Title: PF3D7_0716500 – Amine oxidase domain-containing protein, Plasmodium falciparum

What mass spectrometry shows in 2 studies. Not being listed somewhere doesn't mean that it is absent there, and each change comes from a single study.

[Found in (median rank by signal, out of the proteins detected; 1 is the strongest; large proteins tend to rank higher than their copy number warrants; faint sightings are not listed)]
cultured cells | no. 1400 of 3800 (2 studies, 1000 to 1800)
gametocytes | no. 2800 of 4300 (1 study)

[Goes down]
GID1 knockout vs wild type [Plasmodium falciparum parasites in cultured human red blood cells, whole cell lysate]: 1.6x (n=5)
GID2 knockout vs wild type [Plasmodium falciparum parasites in cultured human red blood cells, whole cell lysate]: 2x (n=5)